# ubc-7, Probable ubiquitin-conjugating enzyme E2 7 in Caenorhabditis elegans

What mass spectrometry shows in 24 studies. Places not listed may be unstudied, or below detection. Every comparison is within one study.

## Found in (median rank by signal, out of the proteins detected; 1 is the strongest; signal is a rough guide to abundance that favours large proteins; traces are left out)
- L4 larva — no. 1000 of 6000 (1 study)
- embryo — no. 700 of 1900 (1 study)
- whole organism — no. 1400 of 4100 (6 studies, 670 to 1800)
- gravid adult — no. 1300 of 3400 (1 study)
- whole animal — no. 1700 of 4700 (4 studies, 1200 to 3500)
- whole body — no. 1800 of 5200 (6 studies, 1400 to 2900)
- dauer larva — no. 1700 of 3100 (1 study)
- gonad — no. 1700 of 2700 (1 study)
- larva — no. 1900 of 3300 (1 study)
- young adult — no. 2500 of 5200 (2 studies, 1300 to 3600)

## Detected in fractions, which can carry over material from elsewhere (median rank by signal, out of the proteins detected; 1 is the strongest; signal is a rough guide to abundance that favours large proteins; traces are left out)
- L4 larva, mitochondria — no. 960 of 5900 (1 study)

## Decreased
- day 6 vs day 0, wild type — insoluble protein aggregates from Caenorhabditis elegans — 1.5-fold (n=3)
- added Sip1 vs no added chaperone — insoluble fraction of lysate from non-synchronized hsp-17 deletion Caenorhabditis elegans heated at 37 °C — 5.7-fold (n=4)